VIT_05s0077g02070 – Large ribosomal subunit protein uL15/eL18 domain-containing protein, Vitis vinifera

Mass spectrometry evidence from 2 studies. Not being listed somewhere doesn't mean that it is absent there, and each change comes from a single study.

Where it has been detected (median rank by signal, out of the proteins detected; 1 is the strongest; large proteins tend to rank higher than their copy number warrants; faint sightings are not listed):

- berry skin — no. 620 of 1000 (1 study)
- leaf petiole (Vitis vinifera with Grapevine red blotch virus) — no. 1300 of 4000 (1 study)
- berry skin (Vitis vinifera with Vitis berlandieri with Vitis riparia) — no. 700 of 1000 (1 study)
- young leaf (Vitis vinifera with Grapevine red blotch virus) — no. 1100 of 2400 (1 study)
- leaf petiole — no. 1500 of 3900 (1 study)
- leaf (Vitis vinifera with Grapevine red blotch virus) — no. 1200 of 2400 (1 study)
- young leaf — no. 1400 of 2400 (1 study)
- leaf — no. 1500 of 2300 (1 study)